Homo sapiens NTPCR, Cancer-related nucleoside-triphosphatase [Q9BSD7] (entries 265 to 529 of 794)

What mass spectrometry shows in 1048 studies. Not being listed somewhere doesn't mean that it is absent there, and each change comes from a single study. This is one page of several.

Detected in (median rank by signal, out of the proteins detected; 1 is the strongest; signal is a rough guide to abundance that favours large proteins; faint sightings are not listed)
• liver metastasis: no. 2400 of 7000 (1 study)
• MUTZ-3 cells: no. 1800 of 4200 (1 study)
• COR-L24 cells: no. 2600 of 8500 (1 study)
• NB1 cells: no. 2600 of 8300 (2 studies, 1300 to 3900)
• cortical neurons: no. 1300 of 2200 (1 study)
• DKFZ-BT40 cells: no. 2200 of 5600 (1 study)
• cancer cell lines: no. 2400 of 6900 (2 studies, 1600 to 3200)
• Caki-1 cells: no. 1500 of 2800 (2 studies, 1000 to 2000)
• HFFF2 cells: no. 2400 of 6700 (1 study)
• KM12 cells: no. 2400 of 6700 (1 study)
• pancreatic tumor: no. 2600 of 8200 (2 studies, 2400 to 2800)
• KURAMOCHI cells: no. 2100 of 5100 (1 study)
• MDA-MB-468 cells: no. 2200 of 5600 (5 studies, 1200 to 2600)
• Panc-1 cells: no. 2300 of 6600 (5 studies, 1400 to 3500)
• synovial membrane: no. 2400 of 7000 (1 study)
• cholangiocytes: no. 2500 of 7500 (1 study)
• U937 cells: no. 2100 of 5400 (6 studies, 1700 to 3200)
• A375 cells: no. 2300 of 6000 (12 studies, middle half 1800 to 2300)
• Capan-2 cells: no. 2000 of 4900 (1 study)
• pancreatic cancer cell lines: no. 1700 of 3500 (1 study)
• umbilical vein endothelial cells: no. 2200 of 5900 (3 studies, 1400 to 4100)
• AsPC-1 cells: no. 1800 of 4000 (3 studies, 1700 to 2100)
• acute myeloid leukemia cells: no. 1900 of 4300 (1 study)
• Caki-2 cells: no. 1700 of 3300 (1 study)
• MKL-1 cells (Homo sapiens with Merkel cell polyomavirus): no. 1800 of 3900 (1 study)
• glioblastoma tumor: no. 1600 of 3100 (1 study)
• HMC3 cells: no. 2600 of 8100 (2 studies, 1800 to 3500)
• pancreatic duct-like organoids: no. 2100 of 5200 (2 studies, 1400 to 2800)
• lung: no. 2500 of 7300 (4 studies, 1600 to 3200)
• thyroid gland: no. 1900 of 4100 (2 studies, 1800 to 2000)
• iPSC-derived astrocytes (Homo sapiens with JC polyomavirus): no. 2600 of 7600 (1 study)
• cancer-associated fibroblasts: no. 2400 of 6700 (2 studies, 1800 to 3000)
• A549-hACE2 cells (Homo sapiens with Severe acute respiratory syndrome coronavirus 2): no. 2400 of 6700 (1 study)
• ARPE-19 cells: no. 2400 of 6600 (2 studies, 1600 to 3200)
• pericytes (Homo sapiens with Severe acute respiratory syndrome coronavirus 2): no. 2400 of 6500 (1 study)
• U1 cells (Homo sapiens with Human immunodeficiency virus 1): no. 2400 of 6400 (1 study)
• BT40 cells: no. 2000 of 4600 (1 study)
• NCI-H929 cells: no. 2700 of 8500 (1 study)
• RKO cells: no. 2200 of 5600 (8 studies, middle half 1900 to 2700)
• HK-2 cells (Homo sapiens with Severe acute respiratory syndrome coronavirus 2): no. 2000 of 4300 (1 study)
• exocrine pancreas: no. 2300 of 5800 (2 studies, 2000 to 2500)
• stem cell-derived cerebral organoids: no. 2200 of 5600 (1 study)
• A549-hACE2 cells: no. 2400 of 6700 (1 study)
• LM2 cells: no. 2600 of 7400 (1 study)
• SK-HEP-1 cells: no. 1800 of 3600 (1 study)
• kidney organoids: no. 1900 of 3800 (2 studies, 1800 to 1900)
• BEAS-2B cells: no. 2100 of 5100 (2 studies, 1400 to 2800)
• ACH-3P cells: no. 1500 of 2600 (1 study)
• memory T cells: no. 2200 of 5500 (1 study)
• Expi293F cells: no. 1800 of 3400 (1 study)
• patient-derived tumoroids: no. 2500 of 6600 (1 study)
• SNU-387 cells: no. 2400 of 6300 (2 studies, 1800 to 3100)
• IMR-90 cells: no. 2600 of 7500 (1 study)
• OPM-2 cells: no. 2700 of 8100 (1 study)
• brain endothelial cells: no. 2800 of 8500 (1 study)
• ALL-SIL cells: no. 1700 of 3300 (1 study)
• pancreatic ductal adenocarcinoma xenograft (Homo sapiens with Mus musculus): no. 1600 of 2800 (1 study)
• testis: no. 2300 of 5700 (1 study)
• ventricular zone: no. 1600 of 2600 (1 study)
• keratinocytes: no. 2000 of 4300 (3 studies, 1700 to 2200)
• white matter: no. 2200 of 5200 (2 studies)
• cervical squamous cell carcinoma cells: no. 2400 of 6300 (1 study)
• T24 cells: no. 2300 of 5700 (3 studies, 860 to 2400)
• pericytes (Homo sapiens with Human immunodeficiency virus 1 with Severe acute respiratory syndrome coronavirus 2): no. 2500 of 6500 (1 study)
• tonsil: no. 2200 of 5000 (1 study)
• MCF-7 cells: no. 2500 of 6400 (21 studies, middle half 2000 to 2800)
• endometrium: no. 1900 of 4000 (1 study)
• iPSC-derived podocytes: no. 1800 of 3400 (1 study)
• Panc 10.05 cells: no. 2300 of 5500 (1 study)
• BT-549 cells: no. 2400 of 5900 (4 studies, 1400 to 2600)
• exocrine pancreas parenchyma: no. 2400 of 5900 (1 study)
• LNCaP AI cells: no. 2500 of 6700 (1 study)
• Caco-2 cells: no. 2200 of 5200 (5 studies, 1600 to 3700)
• HPAF-II cells: no. 1800 of 3400 (2 studies, 880 to 2800)
• DAOY cells: no. 2400 of 5900 (2 studies, 2200 to 2600)
• pancreatic cancer cells: no. 2500 of 6300 (3 studies, 1100 to 4200)
• epidermis: no. 1600 of 2600 (1 study)
• PANC-1 and stellate cell co-culture: no. 1400 of 2000 (1 study)
• PEO1 cells: no. 2500 of 6300 (1 study)
• NB4 cells: no. 2200 of 4900 (2 studies, 2100 to 2300)
• synovial fibroblasts: no. 2400 of 6000 (1 study)
• SK-OV-3 cells: no. 2000 of 3900 (5 studies, 430 to 2100)
• regulatory T cells: no. 1700 of 3100 (1 study)
• blood outgrowth endothelial cells: no. 2900 of 8300 (1 study)
• HFFF-TERT fibroblasts (Homo sapiens with Human betaherpesvirus 5): no. 2600 of 7000 (2 studies, 2500 to 2800)
• Ramos cells: no. 2300 of 5500 (4 studies, 1700 to 2600)
• MM6 cells: no. 2400 of 5900 (1 study)
• honeycomb cyst airway: no. 1900 of 3500 (1 study)
• heart left ventricle: no. 2300 of 5500 (3 studies, 2000 to 3300)
• dermis: no. 1600 of 2500 (2 studies, 1500 to 1700)
• podocytes: no. 1600 of 2700 (2 studies, 1500 to 1800)
• HT-1080 cells: no. 2300 of 5000 (5 studies, 1300 to 2800)
• THP-1 macrophages (Homo sapiens with Vaccinia virus): no. 2700 of 7200 (1 study)
• HEL cells: no. 2400 of 5500 (1 study)
• PL45 cells: no. 1600 of 2500 (1 study)
• SKM-1 cells: no. 2500 of 6000 (1 study)
• middle temporal gyrus: no. 1800 of 3200 (1 study)
• colorectal cancer organoids: no. 2600 of 6400 (1 study)
• NUGC-4 cells: no. 1500 of 2300 (1 study)
• kidney tubular epithelial cells: no. 3100 of 9200 (1 study)
• cytotrophoblast progenitor cells: no. 1700 of 2900 (1 study)
• iPSC-derived midbrain dopaminergic neurons: no. 2600 of 6800 (2 studies, 1200 to 4100)
• diffuse intrinsic pontine glioma cells: no. 1600 of 2600 (1 study)
• astrocytes: no. 2000 of 4000 (3 studies, 1500 to 2700)
• cultured adipocytes: no. 2500 of 6000 (1 study)
• CD8+ CAR-T cells: no. 2600 of 6400 (1 study)
• A549 cells (Homo sapiens with Human adenovirus C serotype 5): no. 2400 of 5600 (1 study)
• Purkinje cells: no. 1900 of 3400 (1 study)
• P12-ICHIKAWA cells: no. 1900 of 3300 (1 study)
• colon organoids: no. 2800 of 7500 (1 study)
• HepG2 cells: no. 2600 of 6400 (18 studies, middle half 2200 to 2900)
• SW480 cells: no. 2800 of 7400 (6 studies, 1800 to 4100)
• breast: no. 2600 of 6600 (2 studies, 2200 to 3100)
• EGI-1 cells: no. 2500 of 5800 (1 study)
• iPSC-derived endothelial cells: no. 2700 of 6700 (1 study)
• cultured cancer cells: no. 3000 of 8300 (1 study)
• HBEC3-KT cells: no. 2200 of 4600 (1 study)
• HepaRG cells: no. 1600 of 2400 (1 study)
• cortical organoids: no. 2300 of 4800 (3 studies, 2100 to 3100)
• hepatic stellate cells: no. 2600 of 6400 (1 study)
• THP-1 cells: no. 2500 of 5900 (13 studies, middle half 1800 to 2900)
• enteroids: no. 2600 of 6300 (1 study)
• pericytes: no. 2600 of 6500 (1 study)
• bone marrow stromal stem cells: no. 2000 of 3700 (1 study)
• frontal cortex: no. 2400 of 5300 (2 studies, 2300 to 2500)
• LS1034 cells: no. 2900 of 7900 (1 study)
• DLD-1 cells: no. 2200 of 4600 (7 studies, 1900 to 3200)
• temporal cortex: no. 2300 of 4800 (2 studies, 2200 to 2400)
• LP-1 cells: no. 3000 of 8100 (1 study)
• CD4+CCR6+ T cells: no. 2300 of 5000 (1 study)
• OV231 cells: no. 2800 of 7200 (1 study)
• IGROV1 cells: no. 2400 of 5200 (1 study)
• liver sinusoidal endothelial cells: no. 2800 of 6800 (1 study)
• OCI cells: no. 1800 of 2900 (1 study)
• hTERT RPE-1 cells: no. 3000 of 7800 (2 studies, 2800 to 3100)
• N/TERT keratinocytes: no. 2300 of 4700 (1 study)
• bladder cancer cell lines: no. 2300 of 4900 (1 study)
• bone marrow plasma cells: no. 2600 of 5900 (1 study)
• cerebral cortex: no. 2500 of 5600 (3 studies, 2500 to 3000)
• iPSC-derived dopaminergic neurons: no. 3200 of 8800 (1 study)
• pelvis: no. 2500 of 5400 (1 study)
• lymphoblastoid cells: no. 2000 of 3600 (2 studies, 1900 to 2200)
• D283 Med cells: no. 3300 of 9600 (1 study)
• left ventricle: no. 2400 of 5000 (5 studies, 1600 to 3000)
• PC-3 and PC-3M cells: no. 1700 of 2600 (1 study)
• SiHa cells (Homo sapiens with Human papillomavirus type 16): no. 2100 of 3900 (1 study)
• glioblastoma primary cells: no. 1900 of 3200 (1 study)
• ERα-CALUX cells: no. 2300 of 4700 (1 study)
• OE33 cells: no. 2500 of 5500 (1 study)
• bone marrow mesenchymal stromal cells: no. 2600 of 5800 (1 study)
• transplanted colon organoids: no. 2400 of 4700 (1 study)
• colon cancer cells: no. 2700 of 6100 (1 study)
• H4 neuroglioma cells: no. 2000 of 3500 (1 study)
• KMS-34 cells: no. 2400 of 4700 (1 study)
• adipocytes: no. 1900 of 3000 (1 study)
• skin fibroblasts: no. 2200 of 4100 (6 studies, 1600 to 2700)
• organotypic epidermis: no. 2800 of 6700 (1 study)
• SK-N-SH cells (Homo sapiens with Severe acute respiratory syndrome coronavirus 2): no. 2400 of 4600 (1 study)
• lung tumor: no. 2600 of 5700 (4 studies, 2300 to 2700)
• OKF6/TERT1 cells: no. 2200 of 4100 (1 study)
• colorectal tumor: no. 2500 of 5100 (4 studies, 2200 to 2700)
• esophagus: no. 2700 of 5800 (3 studies, 2300 to 3200)
• kidney cortex: no. 2400 of 4600 (2 studies, 2100 to 2600)
• TEX cells: no. 2900 of 6800 (1 study)
• HUVEC-CS cells: no. 2700 of 5900 (1 study)
• CD4+ CAR-T cells: no. 2500 of 5100 (1 study)
• temporal artery: no. 2300 of 4200 (1 study)
• hepatocytes: no. 2200 of 4100 (5 studies, 1700 to 2800)
• ovarian carcinoma: no. 2300 of 4400 (1 study)
• epithelial cells: no. 1900 of 2900 (1 study)
• sperm: no. 2400 of 4500 (6 studies, 1400 to 2800)
• skeletal muscle myotubes: no. 2100 of 3400 (2 studies, 1900 to 2200)
• MDA-MB-231 cells: no. 2700 of 5800 (18 studies, middle half 2200 to 3200)
• myocardium: no. 1900 of 2800 (1 study)
• Hs 578T cells: no. 2600 of 5600 (2 studies, 2100 to 3100)
• giant cell tumor of bone cells: no. 3000 of 7000 (1 study)
• BT-474 cells: no. 2700 of 5800 (4 studies, 1700 to 3300)
• PSN1 cells: no. 3300 of 8900 (1 study)
• heart: no. 2300 of 4200 (3 studies, 1900 to 2700)
• cardiac endothelial cells: no. 3200 of 8400 (1 study)
• JJN-3 cells: no. 3300 of 8400 (1 study)
• interventricular septum: no. 2600 of 5400 (1 study)
• THP-1 macrophages: no. 2600 of 5500 (7 studies, 1700 to 2900)
• vertebra: no. 2700 of 5700 (1 study)
• occipital cortex: no. 2200 of 3800 (1 study)
• MOLM-13 cells: no. 2700 of 5800 (3 studies, 490 to 3400)
• frontal lobe: no. 1900 of 3000 (1 study)
• SET-2 cells: no. 2800 of 5900 (1 study)
• 1BR3-hTERT cells: no. 3100 of 7400 (1 study)
• urothelial tumoroids: no. 2200 of 3800 (1 study)
• pancreatic islets: no. 2500 of 4700 (3 studies, 1700 to 3200)
• A1847 cells: no. 2400 of 4400 (1 study)
• peripheral blood leukemia cells: no. 2700 of 5600 (3 studies, 2600 to 2800)
• HFFF2 cells (Homo sapiens with Human betaherpesvirus 5): no. 3000 of 6800 (1 study)
• BJ-5ta cells: no. 2900 of 6400 (1 study)
• VCaP cells: no. 2900 of 6300 (2 studies, 2700 to 3000)
• mesenchymal stem cells: no. 3000 of 6900 (2 studies, 2600 to 3400)
• SK-N-SH cells (Homo sapiens with West Nile virus): no. 2100 of 3200 (1 study)
• NCI-H838 cells: no. 2000 of 3100 (1 study)
• teratoma: no. 2100 of 3400 (1 study)
• SW620 cells: no. 2900 of 6500 (5 studies, 1600 to 4500)
• SKOV3-IP1 cells: no. 2900 of 6300 (1 study)
• kidney endothelial cells: no. 3400 of 8500 (1 study)
• Mono-Mac-6 cells: no. 2800 of 6000 (1 study)
• brain microvascular endothelial cells: no. 2500 of 4900 (5 studies, 2200 to 3000)
• iPSC-derived retinal pigment epithelium: no. 3200 of 7600 (1 study)
• SK-N-SH cells: no. 2100 of 3300 (1 study)
• cerebellum: no. 2300 of 3900 (1 study)
• HLE-B3 cells: no. 2500 of 4600 (1 study)
• LOUCY cells: no. 2200 of 3600 (1 study)
• MOLT-4 cells: no. 2700 of 5600 (2 studies, 1500 to 3900)
• placental villi: no. 2100 of 3200 (1 study)
• cardiac fibroblasts: no. 2300 of 3900 (1 study)
• cartilage chondrocytes: no. 2000 of 3100 (1 study)
• fibroblasts (Homo sapiens with Human betaherpesvirus 5): no. 3000 of 6900 (1 study)
• lung endothelial cells: no. 3400 of 8500 (1 study)
• hepatic progenitor cells: no. 2100 of 3400 (1 study)
• fibroblasts: no. 3100 of 7200 (2 studies, 2400 to 3900)
• colon mucosa: no. 2100 of 3300 (3 studies, 1900 to 2100)
• Huh7 cells (Homo sapiens with MERS coronavirus): no. 3100 of 6900 (1 study)
• SW48 cells: no. 2200 of 3400 (1 study)
• subcutaneous adipose tissue: no. 2600 of 4800 (2 studies, 1800 to 3300)
• aortic endothelial cells: no. 2900 of 6100 (2 studies, 2400 to 3500)
• CD34+ bone marrow cells: no. 2400 of 4100 (1 study)
• CD8+ T cell clones: no. 2000 of 2800 (1 study)
• HPNE cells: no. 2600 of 4900 (1 study)
• A673 cells: no. 2900 of 5900 (2 studies, 2300 to 3500)
• OMM2.3 cells: no. 2100 of 3300 (1 study)
• HUVEC: no. 3000 of 6500 (5 studies, 2100 to 3500)
• SaOS-2 cells: no. 2800 of 5400 (2 studies, 2100 to 3500)
• monocytes: no. 2400 of 3900 (1 study)
• HCT-15 cells: no. 2900 of 5900 (2 studies, 2700 to 3100)
• Kasumi-1 cells: no. 2700 of 5200 (2 studies, 2400 to 3100)
• colon: no. 2600 of 4600 (4 studies, 1700 to 2900)
• perirhinal cortex: no. 2700 of 4900 (1 study)
• nasal mucosa: no. 2400 of 4000 (1 study)
• parietal cortex: no. 2300 of 3700 (1 study)
• granulosa cells: no. 2700 of 5200 (2 studies, 2500 to 2900)
• placental villi (Homo sapiens with Zika virus): no. 2200 of 3200 (1 study)
• dermal fibroblasts: no. 2900 of 5700 (8 studies, middle half 2200 to 3200)
• embryoid bodies: no. 3200 of 7200 (1 study)
• premotor cortex: no. 2300 of 3700 (1 study)
• HFFF-TERT fibroblasts: no. 3200 of 6900 (2 studies, 2900 to 3400)
• dentate gyrus: no. 2700 of 4900 (1 study)
• bile duct: no. 2600 of 4600 (1 study)
• RERF-LC-KJ cells: no. 2200 of 3300 (1 study)
• bronchial epithelial cells: no. 2800 of 5500 (1 study)
• Huh7 cells (Homo sapiens with SARS coronavirus): no. 3100 of 6500 (1 study)
• coronary artery smooth muscle cells: no. 2300 of 3600 (2 studies, 2100 to 2500)
• osteosarcoma cells: no. 3200 of 7100 (1 study)
• T cells: no. 2400 of 4000 (5 studies, 1300 to 3200)
• luminal progenitor cells: no. 2900 of 5800 (1 study)
• HCT116 cells: no. 3000 of 6000 (21 studies, middle half 2700 to 3300)
• MCF7-TR cells: no. 2200 of 3100 (1 study)
• HPB-ALL cells: no. 2200 of 3200 (1 study)
• femoral artery: no. 2300 of 3600 (1 study)
• proximal tubular epithelial cells: no. 3100 of 6400 (1 study)
• SK-N-SH cells (Homo sapiens with Japanese encephalitis virus): no. 2200 of 3200 (1 study)
• patient-derived glioblastoma cells: no. 2500 of 4100 (1 study)
• hepatocyte spheroids: no. 2300 of 3700 (1 study)
• bone marrow mesenchymal progenitor cells: no. 2300 of 3500 (1 study)
• meibomian gland carcinoma cells: no. 2400 of 3800 (1 study)
• right atrial appendage: no. 2500 of 3900 (1 study)
• HCCLM3 cells: no. 3000 of 5800 (1 study)
• thoracic aorta: no. 3200 of 6800 (1 study)